Title: Glucosylsphingosine and hexosylceramides in human HEK293 cells carrying GBA1 E326K

HEK293 cells carrying the GBA1 E326K variant were compared with wild-type cells using a targeted HILIC LC-MS/MS panel that separates glucosyl- from galactosyl-sphingolipids. E326K is a Parkinson's disease risk variant that reduces lysosomal glucocerebrosidase activity by impairing the enzyme's interaction with LIMP2, its lysosomal delivery receptor.

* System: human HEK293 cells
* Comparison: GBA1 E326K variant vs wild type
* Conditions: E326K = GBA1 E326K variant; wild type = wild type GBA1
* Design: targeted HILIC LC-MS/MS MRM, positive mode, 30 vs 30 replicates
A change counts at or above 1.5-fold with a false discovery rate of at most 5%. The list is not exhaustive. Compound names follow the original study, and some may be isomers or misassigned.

Of 22 compounds compared, 1 was higher and 4 lower in “E326K” than in “wild type”.

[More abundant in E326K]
name,fold,same_direction_in
Glucosylsphingosine,4.9x,30/30

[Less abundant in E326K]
metabolite,fold,same_direction_in
GalCer 18:2;O2/20:0,1.9x,30/30
GlcCer 18:2;O2/22:0,1.9x,28/30
GlcCer 18:2;O2/20:0,1.9x,28/30
GalCer 18:2;O2/22:0,1.8x,30/30

Glucosylsphingosine, a glucocerebrosidase substrate, rises clearly. Several hexosylceramides with a doubly unsaturated (18:2) sphingoid base fall modestly.